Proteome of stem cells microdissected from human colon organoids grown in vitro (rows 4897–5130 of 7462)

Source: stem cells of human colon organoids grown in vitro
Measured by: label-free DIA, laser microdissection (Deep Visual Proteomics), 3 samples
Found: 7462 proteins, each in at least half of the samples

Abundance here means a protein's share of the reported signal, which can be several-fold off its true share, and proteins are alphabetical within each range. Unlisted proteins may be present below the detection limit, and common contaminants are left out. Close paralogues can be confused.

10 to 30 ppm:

| Symbol | Protein id | Name |
| --- | --- | --- |
| ABCB6 | Q9NP58 | ATP-binding cassette sub-family B member 6 |
| ACTR5 | Q9H9F9 | Actin-related protein 5 |
| AGAP3 | Q96P47 | Arf-GAP with GTPase, ANK repeat and PH domain-containing protein 3 |
| AJUBA | Q96IF1 | LIM domain-containing protein ajuba |
| ALAS1 | P13196 | 5-aminolevulinate synthase, non-specific, mitochondrial |
| ALOXE3 | Q9BYJ1 | Hydroperoxide isomerase ALOXE3 |
| ANAPC1 | Q9H1A4 | Anaphase-promoting complex subunit 1 |
| ANKRD28 | O15084 | Serine/threonine-protein phosphatase 6 regulatory ankyrin repeat subunit A |
| AP4M1 | O00189 | AP-4 complex subunit mu-1 |
| ARRDC1 | Q8N5I2 | Arrestin domain-containing protein 1 |
| ASAP2 | O43150 | Arf-GAP with SH3 domain, ANK repeat and PH domain-containing protein 2 |
| ASCC1 | Q8N9N2 | Activating signal cointegrator 1 complex subunit 1 |
| ATAD2 | Q6PL18 | ATPase family AAA domain-containing protein 2 |
| ATG5 | Q9H1Y0 | Autophagy protein 5 |
| ATN1 | P54259 | Atrophin-1 |
| ATXN7L3B | Q96GX2 | Ataxin-7-like protein 3B |
| B3GAT3 | O94766 | Galactosylgalactosylxylosylprotein 3-beta-glucuronosyltransferase 3 |
| BCL2L1 | Q07817 | Bcl-2-like protein 1 |
| BCL7A | Q4VC05 | B-cell CLL/lymphoma 7 protein family member A |
| BECN1 | Q14457 | Beclin-1 |
| BMP2K | Q9NSY1 | BMP-2-inducible protein kinase |
| BOLA1 | Q9Y3E2 | BolA-like protein 1 |
| BPTF | Q12830 | Nucleosome-remodeling factor subunit BPTF |
| BRD8 | Q9H0E9 | Bromodomain-containing protein 8 |
| CA13 | Q8N1Q1 | Carbonic anhydrase 13 |
| CAPN7 | Q9Y6W3 | Calpain-7 |
| CBLB | Q13191 | E3 ubiquitin-protein ligase CBL-B |
| CBX8 | Q9HC52 | Chromobox protein homolog 8 |
| CCDC134 | Q9H6E4 | Coiled-coil domain-containing protein 134 |
| CCDC174 | Q6PII3 | Coiled-coil domain-containing protein 174 |
| CCDC97 | Q96F63 | Coiled-coil domain-containing protein 97 |
| CD109 | Q6YHK3 | CD109 antigen |
| CDC16 | Q13042 | Cell division cycle protein 16 homolog |
| CDC34 | P49427 | Ubiquitin-conjugating enzyme E2 R1 |
| CDC42EP5 | Q6NZY7 | Cdc42 effector protein 5 |
| CDK5 | Q00535 | Cyclin-dependent kinase 5 |
| CDYL | Q9Y232 | Chromodomain Y-like protein |
| CERT1 | Q9Y5P4 | Ceramide transfer protein |
| CES2 | O00748 | Cocaine esterase |
| CHURC1 | Q8WUH1 | Protein Churchill |
| CKS1B | P61024 | Cyclin-dependent kinases regulatory subunit 1 |
| CLSTN1 | O94985 | Calsyntenin-1 |
| CNOT4 | O95628 | CCR4-NOT transcription complex subunit 4 |
| CNOT7 | Q9UIV1 | CCR4-NOT transcription complex subunit 7 |
| COQ4 | Q9Y3A0 | Ubiquinone biosynthesis protein COQ4 homolog, mitochondrial |
| CRELD1 | Q96HD1 | Protein disulfide isomerase CRELD1 |
| CTU1 | Q7Z7A3 | Cytoplasmic tRNA 2-thiolation protein 1 |
| DAGLB | Q8NCG7 | Diacylglycerol lipase-beta |
| DCTN5 | Q9BTE1 | Dynactin subunit 5 |
| DCTN6 | O00399 | Dynactin subunit 6 |
| DDA1 | Q9BW61 | DET1- and DDB1-associated protein 1 |
| DNAJA4 | Q8WW22 | DnaJ homolog subfamily A member 4 |
| DNAJC21 | Q5F1R6 | DnaJ homolog subfamily C member 21 |
| DPH1 | Q9BZG8 | 2-(3-amino-3-carboxypropyl)histidine synthase subunit 1 |
| DTNBP1 | Q96EV8 | Dysbindin |
| EEF2K | O00418 | Eukaryotic elongation factor 2 kinase |
| EMC10 | Q5UCC4 | ER membrane protein complex subunit 10 |
| EMC3 | Q9P0I2 | ER membrane protein complex subunit 3 |
| EPB41L5 | Q9HCM4 | Band 4.1-like protein 5 |
| ERCC2 | P18074 | General transcription and DNA repair factor IIH helicase subunit XPD |
| ERF | P50548 | ETS domain-containing transcription factor ERF |
| FAM120B | Q96EK7 | Constitutive coactivator of peroxisome proliferator-activated receptor gamma |
| FAM20B | O75063 | Glycosaminoglycan xylosylkinase |
| FAM241B | Q96D05 | Protein FAM241B |
| FAM83F | Q8NEG4 | Protein FAM83F |
| FASTKD1 | Q53R41 | FAST kinase domain-containing protein 1, mitochondrial |
| FERMT3 | Q86UX7 | Fermitin family homolog 3 |
| FHIP2B | Q86V87 | FHF complex subunit HOOK-interacting protein 2B |
| FIBP | O43427 | Acidic fibroblast growth factor intracellular-binding protein |
| FIG4 | Q92562 | Polyphosphoinositide phosphatase |
| FNTB | P49356 | Protein farnesyltransferase subunit beta |
| FRK | P42685 | Tyrosine-protein kinase FRK |
| FRMPD3 | Q5JV73 | FERM and PDZ domain-containing protein 3 |
| FTSJ1 | Q9UET6 | tRNA (cytidine(32)/guanosine(34)-2'-O)-methyltransferase |
| GBP1 | P32455 | Guanylate-binding protein 1 |
| GDE1 | Q9NZC3 | Glycerophosphodiester phosphodiesterase 1 |
| GEMIN6 | Q8WXD5 | Gem-associated protein 6 |
| GGT1 | P19440 | Glutathione hydrolase 1 proenzyme |
| GHDC | Q8N2G8 | GH3 domain-containing protein |
| GLE1 | Q53GS7 | mRNA export factor GLE1 |
| GLMN | Q92990 | Glomulin |
| GNG10 | P50151 | Guanine nucleotide-binding protein G(I)/G(S)/G(O) subunit gamma-10 |
| GNPNAT1 | Q96EK6 | Glucosamine 6-phosphate N-acetyltransferase |
| GPR89A/GPR89B | B7ZAQ6 | Golgi pH regulator A |
| GRN | P28799 | Progranulin |
| GSE1 | Q14687 | Genetic suppressor element 1 |
| GSPT2 | Q8IYD1 | Eukaryotic peptide chain release factor GTP-binding subunit ERF3B |
| GSTA4 | O15217 | Glutathione S-transferase A4 |
| HDDC3 | Q8N4P3 | Guanosine-3',5'-bis(diphosphate) 3'-pyrophosphohydrolase MESH1 |
| HEBP2 | Q9Y5Z4 | Heme-binding protein 2 |
| HERC2 | O95714 | E3 ubiquitin-protein ligase HERC2 |
| HINT3 | Q9NQE9 | Adenosine 5'-monophosphoramidase HINT3 |
| HOMEZ | Q8IX15 | Homeobox and leucine zipper protein Homez |
| IFITM3 | Q01628 | Interferon-induced transmembrane protein 3 |
| INAVA | Q3KP66 | Innate immunity activator protein |
| INIP | Q9NRY2 | SOSS complex subunit C |
| INPP4B | O15327 | Inositol polyphosphate 4-phosphatase type II |
| INTS4 | Q96HW7 | Integrator complex subunit 4 |
| IRGQ | Q8WZA9 | Immunity-related GTPase family Q protein |
| ITGA5 | P08648 | Integrin alpha-5 |
| JAGN1 | Q8N5M9 | Protein jagunal homolog 1 |
| JAK1 | P23458 | Tyrosine-protein kinase JAK1 |
| KANK2 | Q63ZY3 | KN motif and ankyrin repeat domain-containing protein 2 |
| KIF22 | Q14807 | Kinesin-like protein KIF22 |
| KIF3B | O15066 | Kinesin-like protein KIF3B |
| KRT7 | P08729 | Keratin, type II cytoskeletal 7 |
| KYAT1 | Q16773 | Kynurenine--oxoglutarate transaminase 1 |
| LACTB2 | Q53H82 | Endoribonuclease LACTB2 |
| LGALSL | Q3ZCW2 | Galectin-related protein |
| LIMCH1 | Q9UPQ0 | LIM and calponin homology domains-containing protein 1 |
| LMTK2 | Q8IWU2 | Serine/threonine-protein kinase LMTK2 |
| LRRC20 | Q8TCA0 | Leucine-rich repeat-containing protein 20 |
| LYRM7 | Q5U5X0 | Complex III assembly factor LYRM7 |
| MAGI1 | Q96QZ7 | Membrane-associated guanylate kinase, WW and PDZ domain-containing protein 1 |
| MAP4K5 | Q9Y4K4 | Mitogen-activated protein kinase kinase kinase kinase 5 |
| MAP7D1 | Q3KQU3 | MAP7 domain-containing protein 1 |
| MARF1 | Q9Y4F3 | Meiosis regulator and mRNA stability factor 1 |
| MATN2 | O00339 | Matrilin-2 |
| MCC | P23508 | Colorectal mutant cancer protein |
| MEAK7 | Q6P9B6 | MTOR-associated protein MEAK7 |
| MED17 | Q9NVC6 | Mediator of RNA polymerase II transcription subunit 17 |
| MED28 | Q9H204 | Mediator of RNA polymerase II transcription subunit 28 |
| MED8 | Q96G25 | Mediator of RNA polymerase II transcription subunit 8 |
| MICOS13 | Q5XKP0 | MICOS complex subunit MIC13 |
| MNAT1 | P51948 | CDK-activating kinase assembly factor MAT1 |
| MPO | P05164 | Myeloperoxidase |
| MPP7 | Q5T2T1 | MAGUK p55 subfamily member 7 |
| MROH1 | Q8NDA8 | Maestro heat-like repeat-containing protein family member 1 |
| MTG1 | Q9BT17 | Mitochondrial ribosome-associated GTPase 1 |
| MUC12 | Q9UKN1 | Mucin-12 |
| NEO1 | Q92859 | Neogenin |
| NF1 | P21359 | Neurofibromin |
| NFKBIA | P25963 | NF-kappa-B inhibitor alpha |
| NIBAN1 | Q9BZQ8 | Protein Niban 1 |
| NME7 | Q9Y5B8 | Nucleoside diphosphate kinase homolog 7 |
| NMNAT1 | Q9HAN9 | Nicotinamide/nicotinic acid mononucleotide adenylyltransferase 1 |
| NOA1 | Q8NC60 | Nitric oxide-associated protein 1 |
| NOL8 | Q76FK4 | Nucleolar protein 8 |
| NRF1 | Q16656 | Nuclear respiratory factor 1 |
| NUDT12 | Q9BQG2 | NAD-capped RNA hydrolase NUDT12 |
| OSBPL11 | Q9BXB4 | Oxysterol-binding protein-related protein 11 |
| OXLD1 | Q5BKU9 | Oxidoreductase-like domain-containing protein 1 |
| PACSIN3 | Q9UKS6 | Protein kinase C and casein kinase substrate in neurons protein 3 |
| PALS1 | Q8N3R9 | Protein PALS1 |
| PARG | Q86W56 | Poly(ADP-ribose) glycohydrolase |
| PARP14 | Q460N5 | Protein mono-ADP-ribosyltransferase PARP14 |
| PATJ | Q8NI35 | InaD-like protein |
| PCBD2 | Q9H0N5 | Pterin-4-alpha-carbinolamine dehydratase 2 |
| PDLIM7 | Q9NR12 | PDZ and LIM domain protein 7 |
| PDP1 | Q9P0J1 | [Pyruvate dehydrogenase [acetyl-transferring]]-phosphatase 1, mitochondrial |
| PDP2 | Q9P2J9 | [Pyruvate dehydrogenase [acetyl-transferring]]-phosphatase 2, mitochondrial |
| PEA15 | Q15121 | Astrocytic phosphoprotein PEA-15 |
| PEX5 | P50542 | Peroxisomal targeting signal 1 receptor |
| PGGT1B | P53609 | Geranylgeranyl transferase type-1 subunit beta |
| PI4K2A | Q9BTU6 | Phosphatidylinositol 4-kinase type 2-alpha |
| PIAS2 | O75928 | E3 SUMO-protein ligase PIAS2 |
| PIEZO1 | Q92508 | Piezo-type mechanosensitive ion channel component 1 |
| PIK3C2B | O00750 | Phosphatidylinositol 4-phosphate 3-kinase C2 domain-containing subunit beta |
| PISD | Q9UG56 | Phosphatidylserine decarboxylase proenzyme, mitochondrial |
| PLBD2 | Q8NHP8 | Putative phospholipase B-like 2 |
| PLD3 | Q8IV08 | 5'-3' exonuclease PLD3 |
| PLIN2 | Q99541 | Perilipin-2 |
| POGLUT3 | Q7Z4H8 | Protein O-glucosyltransferase 3 |
| POLD4 | Q9HCU8 | DNA polymerase delta subunit 4 |
| POMP | Q9Y244 | Proteasome maturation protein |
| PPP1R16A | Q96I34 | Protein phosphatase 1 regulatory subunit 16A |
| PPP4R1 | Q8TF05 | Serine/threonine-protein phosphatase 4 regulatory subunit 1 |
| PRPH | P41219 | Peripherin |
| PTGS1 | P23219 | Prostaglandin G/H synthase 1 |
| PTPMT1 | Q8WUK0 | Phosphatidylglycerophosphatase and protein-tyrosine phosphatase 1 |
| PUSL1 | Q8N0Z8 | tRNA pseudouridine synthase-like 1 |
| QTRT2 | Q9H974 | Queuine tRNA-ribosyltransferase accessory subunit 2 |
| RANBP10 | Q6VN20 | Ran-binding protein 10 |
| RANGRF | Q9HD47 | Ran guanine nucleotide release factor |
| RAVER2 | Q9HCJ3 | Ribonucleoprotein PTB-binding 2 |
| RBBP6 | Q7Z6E9 | E3 ubiquitin-protein ligase RBBP6 |
| RBMX2 | Q9Y388 | RNA-binding motif protein, X-linked 2 |
| RBP1 | P09455 | Retinol-binding protein 1 |
| RGS10 | O43665 | Regulator of G-protein signaling 10 |
| RNF113A | O15541 | E3 ubiquitin-protein ligase RNF113A |
| RNF25 | Q96BH1 | E3 ubiquitin-protein ligase RNF25 |
| RTF2 | Q9BY42 | Replication termination factor 2 |
| RTKN | Q9BST9 | Rhotekin |
| RUNX1 | Q01196 | Runt-related transcription factor 1 |
| SAMD1 | Q6SPF0 | Sterile alpha motif domain-containing protein 1 |
| SATB1 | Q01826 | DNA-binding protein SATB1 |
| SDF2 | Q99470 | Stromal cell-derived factor 2 |
| SENP1 | Q9P0U3 | Sentrin-specific protease 1 |
| SERPINB8 | P50452 | Serpin B8 |
| SETD7 | Q8WTS6 | Histone-lysine N-methyltransferase SETD7 |
| SHFL | Q9NUL5 | Shiftless antiviral inhibitor of ribosomal frameshifting protein |
| SLC35B3 | Q9H1N7 | Adenosine 3'-phospho 5'-phosphosulfate transporter 2 |
| SLC4A7 | Q9Y6M7 | Sodium bicarbonate cotransporter 3 |
| SPON1 | Q9HCB6 | Spondin-1 |
| SSR2 | P43308 | Translocon-associated protein subunit beta |
| STAU2 | Q9NUL3 | Double-stranded RNA-binding protein Staufen homolog 2 |
| STEAP3 | Q658P3 | Metalloreductase STEAP3 |
| STX16 | O14662 | Syntaxin-16 |
| SYNJ1 | O43426 | Synaptojanin-1 |
| SYTL1 | Q8IYJ3 | Synaptotagmin-like protein 1 |
| TACSTD2 | P09758 | Tumor-associated calcium signal transducer 2 |
| TADA3 | O75528 | Transcriptional adapter 3 |
| TAF10 | Q12962 | Transcription initiation factor TFIID subunit 10 |
| TAF5 | Q15542 | Transcription initiation factor TFIID subunit 5 |
| TAF9 | Q16594 | Transcription initiation factor TFIID subunit 9 |
| TBC1D10B | Q4KMP7 | TBC1 domain family member 10B |
| TBK1 | Q9UHD2 | Serine/threonine-protein kinase TBK1 |
| TCIRG1 | Q13488 | V-type proton ATPase 116 kDa subunit a 3 |
| TDRD3 | Q9H7E2 | Tudor domain-containing protein 3 |
| TMEM131 | Q92545 | Transmembrane protein 131 |
| TRAF5 | O00463 | TNF receptor-associated factor 5 |
| TRAPPC1 | Q9Y5R8 | Trafficking protein particle complex subunit 1 |
| TRAPPC12 | Q8WVT3 | Trafficking protein particle complex subunit 12 |
| TRAPPC6B | Q86SZ2 | Trafficking protein particle complex subunit 6B |
| TRIM65 | Q6PJ69 | E3 ubiquitin-protein ligase TRIM65 |
| TSPAN14 | Q8NG11 | Tetraspanin-14 |
| TUBB1 | Q9H4B7 | Tubulin beta-1 chain |
| TUFT1 | Q9NNX1 | Tuftelin |
| TXN2 | Q99757 | Thioredoxin, mitochondrial |
| TXNL4A | P83876 | Thioredoxin-like protein 4A |
| TYMS | P04818 | Thymidylate synthase |
| UAP1L1 | Q3KQV9 | UDP-N-acetylhexosamine pyrophosphorylase-like protein 1 |
| UBA7 | P41226 | Ubiquitin-like modifier-activating enzyme 7 |
| UBAP1 | Q9NZ09 | Ubiquitin-associated protein 1 |
| USP11 | P51784 | Ubiquitin carboxyl-terminal hydrolase 11 |
| USP40 | Q9NVE5 | Ubiquitin carboxyl-terminal hydrolase 40 |
| VPS26C | O14972 | Vacuolar protein sorting-associated protein 26C |
| VPS39 | Q96JC1 | Vam6/Vps39-like protein |
| VPS50 | Q96JG6 | Syndetin |
| WBP4 | O75554 | WW domain-binding protein 4 |
| WWP2 | O00308 | NEDD4-like E3 ubiquitin-protein ligase WWP2 |
| ZDHHC13 | Q8IUH4 | Palmitoyltransferase ZDHHC13 |
| ZNF468 | Q5VIY5 | Zinc finger protein 468 |
| ZNF609 | O15014 | Zinc finger protein 609 |